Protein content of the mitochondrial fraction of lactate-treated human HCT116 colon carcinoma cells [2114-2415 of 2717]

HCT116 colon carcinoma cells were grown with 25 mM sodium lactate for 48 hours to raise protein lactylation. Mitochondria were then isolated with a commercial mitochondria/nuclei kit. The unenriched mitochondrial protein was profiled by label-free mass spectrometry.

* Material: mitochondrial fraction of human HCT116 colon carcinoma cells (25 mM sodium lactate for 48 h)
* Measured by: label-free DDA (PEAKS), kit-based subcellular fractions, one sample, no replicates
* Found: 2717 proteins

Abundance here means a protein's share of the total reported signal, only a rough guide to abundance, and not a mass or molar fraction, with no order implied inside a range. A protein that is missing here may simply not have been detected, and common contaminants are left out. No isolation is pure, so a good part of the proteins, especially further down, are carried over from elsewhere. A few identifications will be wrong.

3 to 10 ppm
* ABCC4, ATP-binding cassette sub-family C member 4 [O15439]
* ABHD14B, Putative protein-lysine deacylase ABHD14B [Q96IU4]
* ABRACL, Costars family protein ABRACL [Q9P1F3]
* ACO1, Cytoplasmic aconitate hydratase [P21399]
* ADCK5, Uncharacterized aarF domain-containing protein kinase 5 [Q3MIX3]
* ADD1, Alpha-adducin [P35611]
* ADD3, Gamma-adducin [Q9UEY8]
* AK1, Adenylate kinase isoenzyme 1 [P00568]
* ALG1, Chitobiosyldiphosphodolichol beta-mannosyltransferase [Q9BT22]
* ALG2, Alpha-1,3/1,6-mannosyltransferase ALG2 [Q9H553]
* ALG9, Alpha-1,2-mannosyltransferase ALG9 [Q9H6U8]
* ANKLE2, Ankyrin repeat and LEM domain-containing protein 2 [Q86XL3]
* ANP32B, Acidic leucine-rich nuclear phosphoprotein 32 family member B [Q92688]
* ANTXR1, Anthrax toxin receptor 1 [Q9H6X2]
* APOBEC3F, DNA dC->dU-editing enzyme APOBEC-3F [Q8IUX4]
* ARF3, ADP-ribosylation factor 3 [P61204]
* ARHGAP1, Rho GTPase-activating protein 1 [Q07960]
* ARL15, ADP-ribosylation factor-like protein 15 [Q9NXU5]
* ARPC4, Actin-related protein 2/3 complex subunit 4 [P59998]
* ATL2, Atlastin-2 [Q8NHH9]
* ATP2A3, Sarcoplasmic/endoplasmic reticulum calcium ATPase 3 [Q93084]
* ATP6AP1, V-type proton ATPase subunit S1 [Q15904]
* ATP6V1C1, V-type proton ATPase subunit C 1 [P21283]
* ATP6V1F, V-type proton ATPase subunit F [Q16864]
* ATP6V1H, V-type proton ATPase subunit H [Q9UI12]
* BARGIN, Bargin [Q6ZT62]
* BPHL, Serine hydrolase BPHL [Q86WA6]
* BZW2, eIF5-mimic protein 1 [Q9Y6E2]
* CCNK, Cyclin-K [O75909]
* CD58, Lymphocyte function-associated antigen 3 [P19256]
* CDK9, Cyclin-dependent kinase 9 [P50750]
* CEP128, Centrosomal protein of 128 kDa [Q6ZU80]
* CIAO1, Probable cytosolic iron-sulfur protein assembly protein CIAO1 [O76071]
* CIAO2B, Cytosolic iron-sulfur assembly component 2B [Q9Y3D0]
* CIB1, Calcium and integrin-binding protein 1 [Q99828]
* CISD3, CDGSH iron-sulfur domain-containing protein 3, mitochondrial [P0C7P0]
* CLPP, ATP-dependent Clp protease proteolytic subunit, mitochondrial [Q16740]
* CLU, Clusterin [P10909]
* CNOT1, CCR4-NOT transcription complex subunit 1 [A5YKK6]
* COIL, Coilin [P38432]
* COLGALT1, Procollagen galactosyltransferase 1 [Q8NBJ5]
* CPNE2, Copine-2 [Q96FN4]
* CUL4A, Cullin-4A [Q13619]
* CYP4F11, Cytochrome P450 4F11 [Q9HBI6]
* DCTN1, Dynactin subunit 1 [Q14203]
* DGLUCY, D-glutamate cyclase, mitochondrial [Q7Z3D6]
* DNAAF5, Dynein axonemal assembly factor 5 [Q86Y56]
* DNAJB6, DnaJ homolog subfamily B member 6 [O75190]
* DNAJC7, DnaJ homolog subfamily C member 7 [Q99615]
* DNMBP, Dynamin-binding protein [Q6XZF7]
* DNMT1, DNA (cytosine-5)-methyltransferase 1 [P26358]
* DRG1, Developmentally-regulated GTP-binding protein 1 [Q9Y295]
* ECI1, Enoyl-CoA delta isomerase 1, mitochondrial [P42126]
* EDC3, Enhancer of mRNA-decapping protein 3 [Q96F86]
* ENAH, Protein enabled homolog [Q8N8S7]
* F2RL1, Proteinase-activated receptor 2 [P55085]
* FAS, Tumor necrosis factor receptor superfamily member 6 [P25445]
* FKBP2, Peptidyl-prolyl cis-trans isomerase FKBP2 [P26885]
* FNDC3B, Fibronectin type III domain-containing protein 3B [Q53EP0]
* FXR2, RNA-binding protein FXR2 [P51116]
* GIPC1, PDZ domain-containing protein GIPC1 [O14908]
* GLRX3, Glutaredoxin-3 [O76003]
* GNPAT, Dihydroxyacetone phosphate acyltransferase [O15228]
* GOLPH3, Golgi phosphoprotein 3 [Q9H4A6]
* GUF1, Translation factor GUF1, mitochondrial [Q8N442]
* HID1, Protein HID1 [Q8IV36]
* HIP1R, Huntingtin-interacting protein 1-related protein [O75146]
* HMGCS1, Hydroxymethylglutaryl-CoA synthase, cytoplasmic [Q01581]
* HMGN2, Non-histone chromosomal protein HMG-17 [P05204]
* HTRA2, Serine protease HTRA2, mitochondrial [O43464]
* HUWE1, E3 ubiquitin-protein ligase HUWE1 [Q7Z6Z7]
* IRS1, Insulin receptor substrate 1 [P35568]
* IVD, Isovaleryl-CoA dehydrogenase, mitochondrial [P26440]
* KDELR3, ER lumen protein-retaining receptor 3 [O43731]
* KEAP1, Kelch-like ECH-associated protein 1 [Q14145]
* KIRREL1, Kin of IRRE-like protein 1 [Q96J84]
* LAMB3, Laminin subunit beta-3 [Q13751]
* LLPH, Protein LLP homolog [Q9BRT6]
* LMAN2L, VIP36-like protein [Q9H0V9]
* LMF2, Lipase maturation factor 2 [Q9BU23]
* LPCAT4, Lysophospholipid acyltransferase LPCAT4 [Q643R3]
* LUC7L, Putative RNA-binding protein Luc7-like 1 [Q9NQ29]
* MAGI1, Membrane-associated guanylate kinase, WW and PDZ domain-containing protein 1 [Q96QZ7]
* MALSU1, Mitochondrial assembly of ribosomal large subunit protein 1 [Q96EH3]
* MAPK3, Mitogen-activated protein kinase 3 [P27361]
* MESD, LRP chaperone MESD [Q14696]
* MLF2, Myeloid leukemia factor 2 [Q15773]
* MOB1A, MOB kinase activator 1A [Q9H8S9]
* MOB1B, MOB kinase activator 1B [Q7L9L4]
* MPDU1, Mannose-P-dolichol utilization defect 1 protein [O75352]
* MTA2, Metastasis-associated protein MTA2 [O94776]
* MTFMT, Methionyl-tRNA formyltransferase, mitochondrial [Q96DP5]
* NCOR2, Nuclear receptor corepressor 2 [Q9Y618]
* NOB1, RNA-binding protein NOB1 [Q9ULX3]
* NOSIP, Nitric oxide synthase-interacting protein [Q9Y314]
* ORMDL1, ORM1-like protein 1 [Q9P0S3]
* ORMDL2, ORM1-like protein 2 [Q53FV1]
* OSBPL3, Oxysterol-binding protein-related protein 3 [Q9H4L5]
* OXSR1, Serine/threonine-protein kinase OSR1 [O95747]
* P2RX4, P2X purinoceptor 4 [Q99571]
* PLK1, Serine/threonine-protein kinase PLK1 [P53350]
* POLR1D, DNA-directed RNA polymerases I and III subunit RPAC2 [P0DPB6]
* POLR1G, DNA-directed RNA polymerase I subunit RPA34 [O15446]
* POLR2E, DNA-directed RNA polymerases I, II, and III subunit RPABC1 [P19388]
* POMGNT2, Protein O-linked-mannose beta-1,4-N-acetylglucosaminyltransferase 2 [Q8NAT1]
* PRPF38A, Pre-mRNA-splicing factor 38A [Q8NAV1]
* PSMF1, Proteasome inhibitor PI31 subunit [Q92530]
* RABAC1, Prenylated Rab acceptor protein 1 [Q9UI14]
* RAC3, Ras-related C3 botulinum toxin substrate 3 [P60763]
* RAI14, Ankycorbin [Q9P0K7]
* RAP2C, Ras-related protein Rap-2c [Q9Y3L5]
* RBM33, RNA-binding protein 33 [Q96EV2]
* RCE1, CAAX prenyl protease 2 [Q9Y256]
* RGS19, Regulator of G-protein signaling 19 [P49795]
* RLF, Zinc finger protein Rlf [Q13129]
* RPS6KA3, Ribosomal protein S6 kinase alpha-3 [P51812]
* SAR1B, Small COPII coat GTPase SAR1B [Q9Y6B6]
* SCAF8, SR-related and CTD-associated factor 8 [Q9UPN6]
* SCYL1, N-terminal kinase-like protein [Q96KG9]
* SERAC1, Protein SERAC1 [Q96JX3]
* SEZ6L2, Seizure 6-like protein 2 [Q6UXD5]
* SFXN5, Sideroflexin-5 [Q8TD22]
* SH3BP1, SH3 domain-binding protein 1 [Q9Y3L3]
* SLC25A16, Solute carrier family 25 member 16 [P16260]
* SLC25A37, Mitoferrin-1 [Q9NYZ2]
* SLC44A1, Choline transporter-like protein 1 [Q8WWI5]
* SMARCC2, SWI/SNF complex subunit SMARCC2 [Q8TAQ2]
* SNX2, Sorting nexin-2 [O60749]
* SNX6, Sorting nexin-6 [Q9UNH7]
* SOAT1, Sterol O-acyltransferase 1 [P35610]
* SPR, Sepiapterin reductase [P35270]
* SRI, Sorcin [P30626]
* STAT3, Signal transducer and activator of transcription 3 [P40763]
* STX6, Syntaxin-6 [O43752]
* SUCLG2, Succinate--CoA ligase [GDP-forming] subunit beta, mitochondrial [Q96I99]
* TBC1D4, TBC1 domain family member 4 [O60343]
* TCOF1, Treacle protein [Q13428]
* TFG, Protein TFG [Q92734]
* TKFC, Triokinase/FMN cyclase [Q3LXA3]
* TM7SF2, Delta(14)-sterol reductase TM7SF2 [O76062]
* TMED1, Transmembrane emp24 domain-containing protein 1 [Q13445]
* TMEM131, Transmembrane protein 131 [Q92545]
* TMT1B, Thiol S-methyltransferase TMT1B [Q6UX53]
* TNIK, TRAF2 and NCK-interacting protein kinase [Q9UKE5]
* TNPO3, Transportin-3 [Q9Y5L0]
* TSG101, Tumor susceptibility gene 101 protein [Q99816]
* TUBB2A, Tubulin beta-2A chain [Q13885]
* TUBB4A, Tubulin beta-4A chain [P04350]
* UBAP2, Ubiquitin-associated protein 2 [Q5T6F2]
* UBQLN1, Ubiquilin-1 [Q9UMX0]
* UBQLN2, Ubiquilin-2 [Q9UHD9]
* UBQLN4, Ubiquilin-4 [Q9NRR5]
* UNC93B1, Protein unc-93 homolog B1 [Q9H1C4]
* USP10, Ubiquitin carboxyl-terminal hydrolase 10 [Q14694]
* UXS1, UDP-glucuronic acid decarboxylase 1 [Q8NBZ7]
* VAMP7, Vesicle-associated membrane protein 7 [P51809]
* VIRMA, Protein virilizer homolog [Q69YN4]
* VPS28, Vacuolar protein sorting-associated protein 28 homolog [Q9UK41]
* VPS39, Vam6/Vps39-like protein [Q96JC1]
* VPS4A, Vacuolar protein sorting-associated protein 4A [Q9UN37]
* YIF1B, Protein YIF1B [Q5BJH7]
* ZC3H15, Zinc finger CCCH domain-containing protein 15 [Q8WU90]
* ZC3HAV1, Zinc finger CCCH-type antiviral protein 1 [Q7Z2W4]
* ZFPL1, Zinc finger protein-like 1 [O95159]
* ZNF706, Zinc finger protein 706 [Q9Y5V0]

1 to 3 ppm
* ABCF2, ATP-binding cassette sub-family F member 2 [Q9UG63]
* ABHD17B, Alpha/beta hydrolase domain-containing protein 17B [Q5VST6]
* ABHD6, Monoacylglycerol lipase ABHD6 [Q9BV23]
* ADGRG1, Adhesion G-protein coupled receptor G1 [Q9Y653]
* AGPAT4, 1-acyl-sn-glycerol-3-phosphate acyltransferase delta [Q9NRZ5]
* AKAP8L, A-kinase anchor protein 8-like [Q9ULX6]
* ALG11, GDP-Man:Man(3)GlcNAc(2)-PP-Dol alpha-1,2-mannosyltransferase [Q2TAA5]
* ALG6, Dolichyl pyrophosphate Man9GlcNAc2 alpha-1,3-glucosyltransferase [Q9Y672]
* ANKRD22, Ankyrin repeat domain-containing protein 22 [Q5VYY1]
* AP1M1, AP-1 complex subunit mu-1 [Q9BXS5]
* AP3M1, AP-3 complex subunit mu-1 [Q9Y2T2]
* ARHGEF1, Rho guanine nucleotide exchange factor 1 [Q92888]
* ASNS, Asparagine synthetase [glutamine-hydrolyzing] [P08243]
* ATP6V1G1, V-type proton ATPase subunit G 1 [O75348]
* ATRX, Transcriptional regulator ATRX [P46100]
* BAG3, BAG family molecular chaperone regulator 3 [O95817]
* BPNT1, 3'(2'),5'-bisphosphate nucleotidase 1 [O95861]
* C19orf25, UPF0449 protein C19orf25 [Q9UFG5]
* C8orf33, UPF0488 protein C8orf33 [Q9H7E9]
* CAMLG, Guided entry of tail-anchored proteins factor CAMLG [P49069]
* CD2AP, CD2-associated protein [Q9Y5K6]
* CDS1, Phosphatidate cytidylyltransferase 1 [Q92903]
* CETN2, Centrin-2 [P41208]
* CHCHD10, Coiled-coil-helix-coiled-coil-helix domain-containing protein 10, mitochondrial [Q8WYQ3]
* CHMP5, Charged multivesicular body protein 5 [Q9NZZ3]
* CHPF, Chondroitin sulfate synthase 2 [Q8IZ52]
* CLNS1A, Methylosome subunit pICln [P54105]
* CMBL, Carboxymethylenebutenolidase homolog [Q96DG6]
* CMTM6, CKLF-like MARVEL transmembrane domain-containing protein 6 [Q9NX76]
* CNTROB, Centrobin [Q8N137]
* COPS2, COP9 signalosome complex subunit 2 [P61201]
* CREB1, Cyclic AMP-responsive element-binding protein 1 [P16220]
* CROCC, Rootletin [Q5TZA2]
* CSDE1, Cold shock domain-containing protein E1 [O75534]
* DCUN1D3, DCN1-like protein 3 [Q8IWE4]
* DNAJC15, DnaJ homolog subfamily C member 15 [Q9Y5T4]
* DNPEP, Aspartyl aminopeptidase [Q9ULA0]
* DRAP1, Dr1-associated corepressor [Q14919]
* DTYMK, Thymidylate kinase [P23919]
* ECE1, Endothelin-converting enzyme 1 [P42892]
* ELP1, Elongator complex protein 1 [O95163]
* ENTPD2, Ectonucleoside triphosphate diphosphohydrolase 2 [Q9Y5L3]
* ERI1, 3'-5' exoribonuclease 1 [Q8IV48]
* EXOC2, Exocyst complex component 2 [Q96KP1]
* EXOSC3, Exosome complex component RRP40 [Q9NQT5]
* FADS1, Acyl-CoA (8-3)-desaturase [O60427]
* FAM241A, Uncharacterized protein FAM241A [Q8N8J7]
* FHL2, Four and a half LIM domains protein 2 [Q14192]
* GALK1, Galactokinase [P51570]
* GBF1, Golgi-specific brefeldin A-resistance guanine nucleotide exchange factor 1 [Q92538]
* GEMIN4, Gem-associated protein 4 [P57678]
* GLE1, mRNA export factor GLE1 [Q53GS7]
* GNAQ, Guanine nucleotide-binding protein G(q) subunit alpha [P50148]
* GOLGA2, Golgin subfamily A member 2 [Q08379]
* GPD1L, Glycerol-3-phosphate dehydrogenase 1-like protein [Q8N335]
* GPR107, Protein GPR107 [Q5VW38]
* GTF3C1, General transcription factor 3C polypeptide 1 [Q12789]
* HCFC1, Host cell factor 1 [P51610]
* HIBCH, 3-hydroxyisobutyryl-CoA hydrolase, mitochondrial [Q6NVY1]
* HLA-E, HLA class I histocompatibility antigen, alpha chain E [P13747]
* HMCN1, Hemicentin-1 [Q96RW7]
* HSD17B8, (3R)-3-hydroxyacyl-CoA dehydrogenase [Q92506]
* IMMP2L, Mitochondrial inner membrane protease subunit 2 [Q96T52]
* INSR, Insulin receptor [P06213]
* ISOC1, Isochorismatase domain-containing protein 1 [Q96CN7]
* KANK2, KN motif and ankyrin repeat domain-containing protein 2 [Q63ZY3]
* KDM5C, Lysine-specific demethylase 5C [P41229]
* LPGAT1, Acyl-CoA:lysophosphatidylglycerol acyltransferase 1 [Q92604]
* LTBP4, Latent-transforming growth factor beta-binding protein 4 [Q8N2S1]
* LYPLAL1, Lysophospholipase-like protein 1 [Q5VWZ2]
* MALT1, Mucosa-associated lymphoid tissue lymphoma translocation protein 1 [Q9UDY8]
* MAP4K4, Mitogen-activated protein kinase kinase kinase kinase 4 [O95819]
* MBNL1, Muscleblind-like protein 1 [Q9NR56]
* MMAB, Corrinoid adenosyltransferase MMAB [Q96EY8]
* MPRIP, Myosin phosphatase Rho-interacting protein [Q6WCQ1]
* MTG1, Mitochondrial ribosome-associated GTPase 1 [Q9BT17]
* NAA50, N-alpha-acetyltransferase 50 [Q9GZZ1]
* NTSR1, Neurotensin receptor type 1 [P30989]
* NUBP2, Cytosolic Fe-S cluster assembly factor NUBP2 [Q9Y5Y2]
* NUDCD2, NudC domain-containing protein 2 [Q8WVJ2]
* NUDT2, Bis(5'-nucleosyl)-tetraphosphatase [asymmetrical] [P50583]
* NUP85, Nuclear pore complex protein Nup85 [Q9BW27]
* OSBP, Oxysterol-binding protein 1 [P22059]
* PAIP1, Polyadenylate-binding protein-interacting protein 1 [Q9H074]
* PCID2, PCI domain-containing protein 2 [Q5JVF3]
* PCM1, Pericentriolar material 1 protein [Q15154]
* PCYOX1L, Prenylcysteine oxidase 1-like [Q8NBM8]
* PDHA2, Pyruvate dehydrogenase E1 component subunit alpha, testis-specific form, mitochondrial [P29803]
* PEX3, Peroxisomal biogenesis factor 3 [P56589]
* PIP4K2C, Phosphatidylinositol 5-phosphate 4-kinase type-2 gamma [Q8TBX8]
* PLD2, Phospholipase D2 [O14939]
* PPID, Peptidyl-prolyl cis-trans isomerase D [Q08752]
* PRPF38B, Pre-mRNA-splicing factor 38B [Q5VTL8]
* PRPS2, Ribose-phosphate pyrophosphokinase 2 [P11908]
* PTP4A2, Protein tyrosine phosphatase type IVA 2 [Q12974]
* PTPN11, Tyrosine-protein phosphatase non-receptor type 11 [Q06124]
* PVR, Poliovirus receptor [P15151]
* RAB27A, Ras-related protein Rab-27A [P51159]
* RBX1, E3 ubiquitin-protein ligase RBX1 [P62877]
* RFT1, Man(5)GlcNAc(2)-PP-dolichol translocation protein RFT1 [Q96AA3]
* RHBDF2, Inactive rhomboid protein 2 [Q6PJF5]
* RIDA, 2-iminobutanoate/2-iminopropanoate deaminase [P52758]
* RNF5, E3 ubiquitin-protein ligase RNF5 [Q99942]
* RPS19BP1, Active regulator of SIRT1 [Q86WX3]
* SEC23B, Protein transport protein Sec23B [Q15437]
* SEH1L, Nucleoporin SEH1 [Q96EE3]
* SH3KBP1, SH3 domain-containing kinase-binding protein 1 [Q96B97]
* SLC1A3, Excitatory amino acid transporter 1 [P43003]
* SLC35F6, Solute carrier family 35 member F6 [Q8N357]
* SLC37A4, Glucose-6-phosphate exchanger SLC37A4 [O43826]
* SLC38A10, Solute carrier family 38 member 10 [Q9HBR0]
* SNX5, Sorting nexin-5 [Q9Y5X3]
* SPRYD7, SPRY domain-containing protein 7 [Q5W111]
* SRPK1, SRSF protein kinase 1 [Q96SB4]
* STRN4, Striatin-4 [Q9NRL3]
* STX12, Syntaxin-12 [Q86Y82]
* STXBP3, Syntaxin-binding protein 3 [O00186]
* SULT1A4, Sulfotransferase 1A4 [P0DMN0]
* SYT7, Synaptotagmin-7 [O43581]
* TBC1D10B, TBC1 domain family member 10B [Q4KMP7]
* TERF2IP, Telomeric repeat-binding factor 2-interacting protein 1 [Q9NYB0]
* TGOLN2, Trans-Golgi network integral membrane protein 2 [O43493]
* TJP3, Tight junction protein ZO-3 [O95049]
* TMEM222, Transmembrane protein 222 [Q9H0R3]
* TMX3, Protein disulfide-isomerase TMX3 [Q96JJ7]
* TRMT61B, tRNA (adenine(58)-N(1))-methyltransferase, mitochondrial [Q9BVS5]
* TSKU, Tsukushi [Q8WUA8]
* TSR1, Pre-rRNA-processing protein TSR1 homolog [Q2NL82]
* TTC17, Tetratricopeptide repeat protein 17 [Q96AE7]
* USP9X, Ubiquitin carboxyl-terminal hydrolase 9X [Q93008]
* VTI1B, Vesicle transport through interaction with t-SNAREs homolog 1B [Q9UEU0]
* WBP11, WW domain-binding protein 11 [Q9Y2W2]
* WRNIP1, ATPase WRNIP1 [Q96S55]
* WTAP, Pre-mRNA-splicing regulator WTAP [Q15007]
* YKT6, Synaptobrevin homolog YKT6 [O15498]
* ZC3H18, Zinc finger CCCH domain-containing protein 18 [Q86VM9]
* ZDHHC6, Palmitoyltransferase ZDHHC6 [Q9H6R6]